## Yap1 – Transcriptional coactivator YAP1, Mus musculus

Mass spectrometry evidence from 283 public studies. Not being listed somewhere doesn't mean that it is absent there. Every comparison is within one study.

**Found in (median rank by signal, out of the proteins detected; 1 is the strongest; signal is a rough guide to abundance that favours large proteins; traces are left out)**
- hepatoma cells — no. 510 of 8600 (1 study)
- primary myoblasts — no. 1000 of 6000 (1 study)
- NCU10K cells — no. 880 of 3600 (1 study)
- LM3 cells — no. 1100 of 5800 (1 study)
- ovary — no. 1200 of 6900 (2 studies, 1100 to 1400)
- pancreatic cancer cells — no. 1300 of 7100 (1 study)
- posterior presomitic mesoderm — no. 1300 of 7400 (1 study)
- Renca cells — no. 480 of 920 (1 study)
- renal proximal tubule cells — no. 730 of 2000 (1 study)
- late 2-cell embryo — no. 1200 of 5200 (2 studies, 480 to 1900)
- 4-cell embryo — no. 1000 of 3600 (2 studies, 680 to 1400)
- cardiac endothelial cells — no. 800 of 2100 (1 study)
- podocytes — no. 1500 of 7400 (1 study)
- pericytes — no. 1300 of 5000 (1 study)
- anterior presomitic mesoderm — no. 1700 of 7500 (1 study)
- somites — no. 1700 of 7500 (1 study)
- embryo — no. 1500 of 5400 (2 studies, 1200 to 1700)
- morula — no. 1300 of 4300 (2 studies, 910 to 1700)
- oocytes and preimplantation embryos — no. 1000 of 2600 (1 study)
- skin fibroblasts — no. 1500 of 5400 (1 study)
- RIL-175 cells — no. 880 of 1900 (1 study)
- intestine — no. 1800 of 7800 (2 studies, 1500 to 2200)
- stomach — no. 1800 of 7700 (3 studies, 1800 to 2700)
- small cell lung cancer cells — no. 1600 of 5700 (1 study)
- late 1-cell embryo — no. 1500 of 5200 (2 studies, 560 to 2500)
- glomeruli — no. 2100 of 9700 (1 study)
- iKras PDAC cells — no. 1500 of 5100 (1 study)
- head — no. 1700 of 5800 (1 study)
- retinal progenitor cells — no. 1500 of 4700 (1 study)
- glomerulus — no. 1700 of 6300 (3 studies, 970 to 1900)
- blastocyst — no. 1500 of 4400 (3 studies, 1400 to 2000)
- lung adenocarcinoma cells — no. 1700 of 5500 (1 study)
- spinal cord neural stem cells — no. 1700 of 5400 (1 study)
- neural stem cells — no. 1800 of 6000 (2 studies, 1400 to 2100)
- NIH-3T3 cells — no. 1800 of 5700 (5 studies, 970 to 3000)
- mIMCD-3 cells — no. 1700 of 5100 (2 studies, 1100 to 2200)
- liver sinusoidal endothelial cells — no. 1900 of 6500 (1 study)
- pancreatic epithelial cells — no. 1700 of 5400 (1 study)
- B16-F10 cells — no. 2000 of 7400 (1 study)
- kidney medullary cells — no. 1600 of 4200 (1 study)
- Pfa1 cells — no. 1500 of 4100 (1 study)
- aorta — no. 1700 of 4600 (2 studies, 1300 to 2000)
- pancreatic cancer organoids — no. 1800 of 5100 (1 study)
- 1-cell embryo — no. 1200 of 2500 (1 study)
- lung — no. 1900 of 6000 (14 studies, middle half 1700 to 2400)
- embryonic fibroblasts — no. 2000 of 5900 (24 studies, middle half 1500 to 2400)
- muscle-tendon junction — no. 1500 of 3400 (1 study)
- tendon — no. 1500 of 3600 (1 study)
- 3T3-L1 adipocytes — no. 1400 of 3000 (1 study)
- C2C12 myoblasts — no. 1100 of 1700 (1 study)
- gonadal white adipocytes — no. 2300 of 7600 (1 study)
- epididymal white adipose tissue — no. 2000 of 6100 (2 studies, 1700 to 2300)
- muscle stem cells — no. 2000 of 5900 (2 studies, 960 to 3000)
- mammary tumor cells — no. 1400 of 2700 (1 study)
- large intestine — no. 2300 of 7300 (1 study)
- gonadal adipose tissue — no. 2200 of 6400 (1 study)
- 2-cell embryo — no. 1300 of 2200 (1 study)
- lung fibroblasts — no. 2300 of 7100 (1 study)
- primary hepatocytes — no. 1900 of 4900 (2 studies, 1300 to 2600)
- calvarial osteoblasts — no. 2000 of 4800 (1 study)
- cortical neurons — no. 2200 of 6200 (2 studies, 1700 to 2800)
- small intestine — no. 2000 of 5200 (1 study)
- subcutaneous white adipose tissue — no. 2200 of 6100 (3 studies, 2200 to 2400)
- B16 cells — no. 2200 of 5600 (1 study)
- MII oocytes — no. 2100 of 5200 (2 studies, 970 to 3300)
- skeletal muscle — no. 1900 of 4200 (6 studies, 1400 to 4500)
- astrocytes — no. 2500 of 6800 (2 studies, 2300 to 2600)
- soleus muscle — no. 1800 of 3700 (2 studies, 1400 to 2300)
- gastruloids — no. 2100 of 5000 (1 study)
- bEnd.3 cells — no. 2200 of 5300 (2 studies, 1900 to 2500)
- MPC3 cells — no. 1600 of 2500 (1 study)
- right ventricle — no. 2200 of 4900 (2 studies, 1800 to 2600)
- midbrain — no. 2300 of 5100 (1 study)
- kidney — no. 2700 of 6800 (9 studies, middle half 2200 to 4100)
- LLC cells — no. 2400 of 5500 (1 study)
- embryonic stem cells — no. 2400 of 5100 (22 studies, middle half 1900 to 2700)
- heart — no. 2200 of 4500 (18 studies, middle half 1800 to 2800)
- spermatogonia — no. 2900 of 7300 (1 study)
- brain endothelial cells — no. 2200 of 4300 (5 studies, 1200 to 3200)
- fibroblasts — no. 2700 of 6400 (2 studies, 2600 to 2700)
- sciatic nerve — no. 2700 of 6400 (5 studies, 1100 to 4300)
- retina — no. 2700 of 6300 (2 studies, 1100 to 4400)
- ML-1 cells — no. 2900 of 7000 (1 study)
- Hepa 1-6 cells — no. 3000 of 7800 (1 study)
- right atrium — no. 2600 of 5500 (1 study)
- lens — no. 2000 of 3200 (1 study)
- left atrium — no. 2600 of 5500 (1 study)
- pluripotent stem cells — no. 3000 of 7000 (1 study)
- E0771 cells — no. 2800 of 6000 (1 study)
- liver — no. 2600 of 5300 (52 studies, middle half 2100 to 3200)
- GT1-7 cells — no. 2200 of 3700 (1 study)
- left ventricle — no. 2500 of 4900 (3 studies, 1600 to 2700)
- heart left ventricle — no. 2400 of 4200 (1 study)
- embryo head — no. 3200 of 7400 (1 study)
- oocytes — no. 2400 of 3900 (2 studies, 960 to 3800)
- cerebellum — no. 3100 of 6600 (3 studies, 2900 to 3200)
- CLU177 cells — no. 2500 of 4100 (1 study)
- striatum — no. 3000 of 5800 (2 studies, 2200 to 3800)
- reprogrammed hepatocytes — no. 2400 of 3800 (1 study)
- full-grown oocytes — no. 2400 of 3800 (2 studies, 2000 to 2900)
- CGR8 cells — no. 3100 of 6000 (1 study)
- AML12 cells — no. 2500 of 4100 (3 studies, 2400 to 2800)
- spermatocytes — no. 3400 of 7000 (1 study)
- liver endothelial cells — no. 2600 of 4100 (1 study)
- hippocampus — no. 3300 of 6500 (3 studies, 3300 to 4500)
- alveolar type 2 cells — no. 2500 of 3700 (1 study)
- cecum — no. 2700 of 4200 (1 study)
- hepatocytes — no. 3500 of 6600 (3 studies, 490 to 4200)
- cardiac outflow tract — no. 3400 of 6200 (1 study)
- testis — no. 3700 of 7200 (5 studies, 3000 to 5100)
- brown adipose tissue — no. 3200 of 5300 (4 studies, 1800 to 3600)
- mini-oocytes — no. 3400 of 6000 (1 study)
- spinal cord stem cell cultures — no. 3900 of 7700 (1 study)
- lung tumor — no. 3300 of 5500 (1 study)
- cancer-associated fibroblasts — no. 3400 of 5500 (1 study)
- Paneth cells (Mus musculus with Salmonella enterica) — no. 3100 of 4600 (1 study)
- colon epithelial cells — no. 3800 of 6800 (3 studies, 1700 to 4400)
- Paneth cells — no. 3100 of 4600 (1 study)
- kidney glomerulus — no. 4400 of 8800 (1 study)
- paw skin — no. 3900 of 6900 (2 studies, 3500 to 4400)
- neocortex — no. 3500 of 5100 (1 study)
- adipose tissue — no. 4000 of 6500 (1 study)
- round spermatids — no. 4200 of 7000 (1 study)
- intestinal epithelial cells — no. 4300 of 7300 (1 study)
- thoracic aorta — no. 4500 of 7900 (1 study)
- MH22a cells — no. 4000 of 6300 (1 study)
- colon — no. 5100 of 9400 (2 studies, 5000 to 5100)
- diaphragm — no. 4100 of 6100 (1 study)
- dorsal root ganglion — no. 5000 of 8800 (2 studies, 4900 to 5100)
- spleen — no. 4900 of 8200 (4 studies, 3800 to 5600)
- C2C12 cells — no. 4600 of 7200 (1 study)
- visceral adipose tissue — no. 5100 of 8700 (1 study)
- brain — no. 5100 of 7600 (7 studies, 2600 to 6300)
- forebrain — no. 5000 of 7600 (1 study)
- subcutaneous adipose tissue — no. 5400 of 8700 (1 study)
- CD8+ T cells — no. 5100 of 7700 (2 studies, 4900 to 5300)
- hippocampal neurons — no. 5500 of 8000 (1 study)
- thalamus — no. 6100 of 8800 (1 study)

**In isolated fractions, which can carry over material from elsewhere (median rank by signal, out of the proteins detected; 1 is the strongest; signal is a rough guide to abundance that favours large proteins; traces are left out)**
- Engelbreth-Holm-Swarm sarcoma, extracellular matrix — no. 260 of 1600 (1 study)
- iKras PDAC cells, OOPS organic phase — no. 480 of 2600 (1 study)
- liver, extracellular matrix — no. 560 of 2800 (1 study)
- dental epithelium, nucleus — no. 510 of 2000 (1 study)
- small intestinal epithelial cells, cytosol — no. 1100 of 4900 (1 study)
- cancer-associated fibroblasts, culture medium — no. 930 of 3400 (1 study)
- embryonic stem cells, nucleus — no. 1500 of 6700 (1 study)

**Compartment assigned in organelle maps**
- cytoplasm — liver

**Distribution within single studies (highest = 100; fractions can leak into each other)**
- late 2-cell embryo 100, late 1-cell embryo 93, 4-cell embryo 76, morula 68, down to blastocyst 38
- liver 100, kidney 76, brain 31
- heart 100, lung 83, kidney 71, subcutaneous white adipose tissue 70, down to bone marrow 11
- sciatic nerve 100, paw skin 41, dorsal root ganglion 37
- fractions of neural stem cells: cytosol 100, whole 56, nucleus 28

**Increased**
- trametinib plus nintedanib (7 days) vs untreated [secreted proteins in concentrated culture supernatant of mouse 9091 pancreatic cancer cells]: quantified only in 9091 day 7 (n=3)
- DSS colitis day 80 vs healthy [decellularized extracellular matrix of colon from mice]: 2x (n=5)
- untreated culture for 12 h vs 0 h [cultured early preimplantation embryos of mice]: 3.5x (n=2)
- Clpp knockout vs control, both with non-targeting siRNA [immortalized mouse embryonic fibroblasts]: 1.5x (n=3)
- 24 h of epiblast-like cell induction vs untreated [mouse embryonic stem cells (E14TG2a) differentiated towards epiblast-like cells]: 1.5x (n=4)
- 48 h of epiblast-like cell induction vs untreated [mouse embryonic stem cells (E14TG2a) differentiated towards epiblast-like cells]: 1.9x (n=4)
- 72 h of epiblast-like cell induction vs untreated [mouse embryonic stem cells (E14TG2a) differentiated towards epiblast-like cells]: 1.6x (n=4)
- 48 h vs 0 h [mouse embryonic stem cell-derived gastruloids]: 1.6x (n=3)
- high-fat diet-induced obesity vs chow-fed control [inguinal white adipose tissue of adult male C57BL/6J mice]: 2.4x (n=5)
- Foxn1 overexpression vs GFP control, both in normoxia [cultured mouse keratinocytes co-cultured with dermal fibroblasts]: 1.8x
- Foxn1 overexpression vs GFP control, both in hypoxia [cultured mouse keratinocytes co-cultured with dermal fibroblasts]: 1.8x
- late 1-cell embryo vs MII oocyte [mouse oocytes and preimplantation embryos]: 1.7x (n=3)
- valinomycin vs vehicle [mouse NIH-3T3 fibroblasts]: 4.2x (n=3)
- postnatal day 5 vs day 2 [oocytes isolated from mouse ovaries]: 3.3x (n=6)

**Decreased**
- Beng50 vs untreated, wild-type cells [cultured mouse cells with wild-type ZNG1]: 1.7x (n=4)
- cycloheximide (9 h) vs untreated (9 h) [cultured early preimplantation embryos of mice]: 4.2x (n=2)
- cycloheximide (12 h) vs untreated (12 h) [cultured early preimplantation embryos of mice]: 4x (n=2)
- MG132 (9 h) vs untreated (9 h) [cultured early preimplantation embryos of mice]: 3.5x (n=2)
- Kras G12D induction (doxycycline 24 h) vs uninduced [RNA-crosslinked protein interface fraction (OOPS) of mouse iKras pancreatic ductal adenocarcinoma cells]: 1.6x (n=6)
- 4 weeks vs 1 week of age [kidney of C57BL/6J mice]: 1.9x (n=10)
- SEKI melanoma xenograft cachexia vs tumour-free controls, females [liver of BALB/c nude mice]: 1.4x (n=2)
- bleomycin-induced fibrosis at day 28 vs healthy day 0 [lung tissue of mice]: 1.6x (n=4)
- valinomycin with oleic acid vs valinomycin alone [mouse NIH-3T3 fibroblasts]: quantified only in Valinomycin (n=3)
- 24 h 2D culture of primary hepatocytes vs whole liver [primary hepatocytes isolated from liver of adult male C57BL/6NTac mice and 2D-cultured vs liver of adult male C57BL/6NTac mice]: 3.9x (n=8)

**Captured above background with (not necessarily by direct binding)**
- astrocyte TurboID pull-down vs tdTomato control pull-down, both LPS-injected [streptavidin pull-downs of biotinylated proteins from cortex of adult mice with astrocyte-specific AAV expression]: quantified only in TurboID LPS (n=3)
- anti-MYT1L pull-down vs IgG control, in wild-type mice [immunoprecipitates from brain hemispheres of newborn (P0) mice]: quantified only in WT MYT1L IP (n=3)
- anti-MYT1L pull-down vs IgG control, in heterozygous Myt1l mutant mice [immunoprecipitates from brain hemispheres of newborn (P0) mice]: quantified only in HET MYT1L IP (n=3)
- anti-MYT1L pull-down vs IgG control, in homozygous Myt1l mutant mice [immunoprecipitates from brain hemispheres of newborn (P0) mice]: quantified only in HOM MYT1L IP (n=3)
- biotin-labelled p300 proximity pull-down vs no-biotin control [streptavidin pull-downs from mouse embryonic stem cells expressing a p300 proximity-labelling fusion]: quantified only in Plus biotin (n=6)
- KLF5 antibody pull-down vs IgG control [anti-KLF5 and control IgG immunoprecipitations from mouse E14 embryonic stem cells]: quantified only in ESC KLF5 (n=3)
- anti-Yap IP vs IgG control IP [hearts of adult mice]: quantified only in Yap IP (n=8)
- 3XFLAG-YAP pull-down vs 3XFLAG-Ruby pull-down [anti-FLAG pull-downs from conditionally immortalized mouse podocytes (hsMPs) expressing 3XFLAG-tagged protein]: 83x (n=5)
- KLF5 antibody pull-down vs IgG control [anti-KLF5 and control IgG immunoprecipitations from mouse trophoblast stem cells]: quantified only in TSC KLF5 (n=3)

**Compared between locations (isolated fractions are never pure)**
- isolated brain endothelial cells vs full brain tissue [Mus musculus]: 10x higher (n=4)
- kidney vs brain [Mus musculus]: 2.4x higher (n=2)
- kidney vs liver, ZT4 [Mus musculus nuclear extract]: 3.1x higher (n=3)
- kidney vs liver, ZT7 [Mus musculus nuclear extract]: 1.9x higher (n=3)
- liver vs brain [Mus musculus]: 3.2x higher (n=2)
- lung vs liver, ZT7 [Mus musculus nuclear extract]: 3.4x higher (n=3)
- lung vs liver, ZT10 [Mus musculus nuclear extract]: 3.1x higher (n=3)
- nucleus vs whole cell input [mouse neural stem cells]: 2.1x lower (n=4)
- nucleus vs cytosol [mouse neural stem cells]: 3.6x lower (n=4)

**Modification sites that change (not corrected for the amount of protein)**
- S112 phosphorylation (P46938): chronic insulin vs untreated, both insulin-stimulated [mouse 3T3-L1 adipocytes differentiated in culture]: 1.9x higher (n=4)
- S112 phosphorylation (P46938): HBSS starvation (1 h) vs fed DMEM, in ULK1-re-expressing cells [ULK1/ULK2 double knockout mouse embryonic fibroblasts]: 1.9x higher (n=5)
- S112 phosphorylation (P46938): 72 h of epiblast-like cell induction vs untreated [mouse embryonic stem cells (E14TG2a) differentiated towards epiblast-like cells]: 4.6x lower (n=4)
- S113 phosphorylation (P46938): HBSS starvation (1 h) vs fed DMEM, in ULK1-re-expressing cells [ULK1/ULK2 double knockout mouse embryonic fibroblasts]: 1.8x higher (n=5)
- S123 phosphorylation (P46938): dexamethasone vs untreated, both insulin-stimulated [mouse 3T3-L1 adipocytes differentiated in culture]: 2.5x higher (n=4)
- S123 phosphorylation (P46938): dexamethasone vs untreated, both unstimulated [mouse 3T3-L1 adipocytes differentiated in culture]: 2.2x higher (n=4)
- S149 phosphorylation (P46938): 32 °C vs 37 °C, both in 350 mOsm/l medium [quiescent primary lung fibroblasts from mice, grown to confluence in culture]: 1.3x lower (n=2)
- S149 phosphorylation (P46938): Fgfr2 lacking exon 18 overexpression vs GFP [mouse NMuMG mammary epithelial cells stably expressing the indicated construct]: 1.7x higher (n=4)
- S261 phosphorylation (P46938): day 3 vs day 1 after plating, wild-type Erk1 [mouse NIH3T3 cell clones stably expressing human Erk1]: 3.7x lower (n=3)
- S261 phosphorylation (P46938): day 3 vs day 1 after plating, Erk1 R84H [mouse NIH3T3 cell clones stably expressing human Erk1]: 2x lower (n=3)
- S274 phosphorylation (P46938): insulin (100 nM, 10 min) vs no insulin, in control cells [mouse 3T3-L1 adipocytes differentiated in culture]: 1.8x higher (n=6)
- S274 phosphorylation (P46938): TNF vs untreated, both insulin-stimulated [mouse 3T3-L1 adipocytes differentiated in culture]: 1.6x higher (n=4)
- S274 phosphorylation (P46938): TNF vs untreated, both unstimulated [mouse 3T3-L1 adipocytes differentiated in culture]: 2.4x higher (n=4)
- S352 phosphorylation (P46938): insulin (100 nM, 10 min) vs no insulin, in control cells [mouse 3T3-L1 adipocytes differentiated in culture]: quantified only in control insulin (n=6)
- S352 phosphorylation (P46938): insulin (100 nM, 10 min) vs no insulin, in dexamethasone-treated cells [mouse 3T3-L1 adipocytes differentiated in culture]: quantified only in dex insulin (n=4)
- S352 phosphorylation (P46938): HBSS starvation (1 h) vs fed DMEM, in ULK1-re-expressing cells [ULK1/ULK2 double knockout mouse embryonic fibroblasts]: 2.2x lower (n=5)
- S367 phosphorylation (P46938): dexamethasone vs untreated, both insulin-stimulated [mouse 3T3-L1 adipocytes differentiated in culture]: 9.6x higher (n=4)
- S367 phosphorylation (P46938): antimycin A vs untreated, both insulin-stimulated [mouse 3T3-L1 adipocytes differentiated in culture]: 23x higher (n=4)
- S367 phosphorylation (P46938): antimycin A vs untreated, both unstimulated [mouse 3T3-L1 adipocytes differentiated in culture]: 24x higher (n=4)
- S367 phosphorylation (P46938): Fgfr2 lacking exon 18 vs full-length Fgfr2 [mouse NMuMG mammary epithelial cells stably expressing the indicated construct]: quantified only in Fgfr2-FL (n=4)
- S378 phosphorylation (P46938): insulin (100 nM, 10 min) vs no insulin, in control cells [mouse 3T3-L1 adipocytes differentiated in culture]: 2.7x higher (n=6)
- S378 phosphorylation (P46938): chronic insulin vs untreated, both insulin-stimulated [mouse 3T3-L1 adipocytes differentiated in culture]: 4x lower (n=4)
- S382 phosphorylation (P46938): antimycin A vs untreated, both insulin-stimulated [mouse 3T3-L1 adipocytes differentiated in culture]: 2.3x higher (n=4)
- S382 phosphorylation (P46938): HBSS starvation (1 h) vs fed DMEM, in ULK1-re-expressing cells [ULK1/ULK2 double knockout mouse embryonic fibroblasts]: 2.8x higher (n=5)
- S382 phosphorylation (P46938): etoposide (0.5 µM, 4 h) vs untreated [mouse embryonic stem cells grown in SILAC medium]: 1.5x higher (n=2)
- S46 phosphorylation (P46938): chronic insulin vs untreated, both insulin-stimulated [mouse 3T3-L1 adipocytes differentiated in culture]: 1.6x higher (n=4)
- S46 phosphorylation (P46938): antimycin A vs untreated, both insulin-stimulated [mouse 3T3-L1 adipocytes differentiated in culture]: 1.6x higher (n=4)
- S46 phosphorylation (P46938): HBSS starvation (1 h) vs fed DMEM, in ULK1-re-expressing cells [ULK1/ULK2 double knockout mouse embryonic fibroblasts]: 2.1x higher (n=5)
- S46 phosphorylation (P46938): 1 h of epiblast-like cell induction vs untreated [mouse embryonic stem cells (E14TG2a) differentiated towards epiblast-like cells]: 4.4x lower (n=4)
- S46 phosphorylation (P46938): 72 h of epiblast-like cell induction vs untreated [mouse embryonic stem cells (E14TG2a) differentiated towards epiblast-like cells]: 4.5x lower (n=4)
- S46 phosphorylation (P46938): 450 mOsm/l medium vs 350 mOsm/l control, both at 37 °C [quiescent primary lung fibroblasts from mice, grown to confluence in culture]: 1.6x higher (n=2)
- S46 phosphorylation (P46938): 32 °C vs 37 °C, both in 350 mOsm/l medium [quiescent primary lung fibroblasts from mice, grown to confluence in culture]: 1.7x lower (n=2)
- S46 phosphorylation (P46938): day 3 vs day 1 after plating, Erk1 R84H [mouse NIH3T3 cell clones stably expressing human Erk1]: 2.7x higher (n=3)
- S90 phosphorylation (P46938): HBSS starvation (1 h) vs fed DMEM, in ULK1-re-expressing cells [ULK1/ULK2 double knockout mouse embryonic fibroblasts]: 2.4x higher (n=5)
- S94 phosphorylation (P46938): chronic insulin vs untreated, both insulin-stimulated [mouse 3T3-L1 adipocytes differentiated in culture]: 1.6x higher (n=4)
- S94 phosphorylation (P46938): HBSS starvation (1 h) vs fed DMEM, in ULK1-re-expressing cells [ULK1/ULK2 double knockout mouse embryonic fibroblasts]: 1.8x higher (n=5)
- S94 phosphorylation (P46938): 72 h of epiblast-like cell induction vs untreated [mouse embryonic stem cells (E14TG2a) differentiated towards epiblast-like cells]: 7.9x lower (n=4)
- S94 phosphorylation (P46938): 32 °C vs 37 °C, both in 350 mOsm/l medium [quiescent primary lung fibroblasts from mice, grown to confluence in culture]: 1.6x lower (n=2)
- S94 phosphorylation (P46938): day 3 vs day 1 after plating, Erk1 R84S [mouse NIH3T3 cell clones stably expressing human Erk1]: 2.1x higher (n=3)
- T104 phosphorylation (P46938): chronic insulin vs untreated, both insulin-stimulated [mouse 3T3-L1 adipocytes differentiated in culture]: 1.9x higher (n=4)
- T104 phosphorylation (P46938): dexamethasone vs untreated, both insulin-stimulated [mouse 3T3-L1 adipocytes differentiated in culture]: 1.7x lower (n=4)
- T104 phosphorylation (P46938): dexamethasone vs untreated, both unstimulated [mouse 3T3-L1 adipocytes differentiated in culture]: 1.6x lower (n=4)
- T104 phosphorylation (P46938): 72 h of epiblast-like cell induction vs untreated [mouse embryonic stem cells (E14TG2a) differentiated towards epiblast-like cells]: 3.1x lower (n=4)
- T128 phosphorylation (P46938): dexamethasone vs untreated, both insulin-stimulated [mouse 3T3-L1 adipocytes differentiated in culture]: 1.9x higher (n=4)
- T346 phosphorylation (P46938): etoposide (0.5 µM, 4 h) vs untreated [mouse embryonic stem cells grown in SILAC medium]: 4.9x lower (n=2)
- T48 phosphorylation (P46938): 450 mOsm/l medium vs 350 mOsm/l control, both at 37 °C [quiescent primary lung fibroblasts from mice, grown to confluence in culture]: 1.7x higher (n=2)
- T48 phosphorylation (P46938): 32 °C vs 37 °C, both in 350 mOsm/l medium [quiescent primary lung fibroblasts from mice, grown to confluence in culture]: 1.7x lower (n=2)